## Homo sapiens LCN1P1 (Putative lipocalin 1-like protein 1)

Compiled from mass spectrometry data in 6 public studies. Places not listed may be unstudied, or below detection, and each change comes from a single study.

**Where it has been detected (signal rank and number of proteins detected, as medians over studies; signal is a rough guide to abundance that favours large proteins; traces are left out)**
- tear fluid | #85 of 2400 (4 studies, 22 to 240)
- ocular surface | #210 of 1600 (1 study)
- saliva | #620 of 1000 (1 study)